RAB14, Uncharacterized protein in Cavia porcellus

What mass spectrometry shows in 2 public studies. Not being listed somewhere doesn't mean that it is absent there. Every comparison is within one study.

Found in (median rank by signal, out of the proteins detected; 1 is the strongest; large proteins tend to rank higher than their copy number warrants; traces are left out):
• cochlea: no. 320 of 1300 (1 study)
• retina: no. 1000 of 6600 (1 study)
• choroid: no. 1200 of 6700 (1 study)
• sclera: no. 1200 of 6100 (1 study)